**Rv2557, Uncharacterized protein Rv2557 in Mycobacterium tuberculosis**

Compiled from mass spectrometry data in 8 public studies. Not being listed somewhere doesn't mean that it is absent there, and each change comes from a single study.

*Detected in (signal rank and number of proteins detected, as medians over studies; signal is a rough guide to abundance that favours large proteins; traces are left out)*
* cultured cells	#830 of 2500 (7 studies, 170 to 990)

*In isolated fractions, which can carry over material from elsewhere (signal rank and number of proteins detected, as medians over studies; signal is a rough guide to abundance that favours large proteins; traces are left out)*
* cultured cells, culture medium	#110 of 780 (1 study)

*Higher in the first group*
* cell lysate of Mycobacterium tuberculosis clinical isolate S169 cultures; acid stress pH 4.5 vs pH 6.5: 11× (n=3)
* culture filtrate of Mycobacterium tuberculosis clinical isolate S169 cultures; acid stress pH 4.5 vs pH 6.5: 7.5× (n=3)

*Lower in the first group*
* Mycobacterium tuberculosis H37Ra cells grown in 7H9 medium with OADC; corramycin (0.125x MIC, 5 d) vs DMSO: 2.9× (n=4)
* cell pellets of Mycobacterium tuberculosis cultures; streptomycin and telaprevir vs streptomycin alone: 2.5× (n=3)
* culture supernatant of Mycobacterium tuberculosis; streptomycin and telaprevir vs streptomycin alone: 2× (n=3)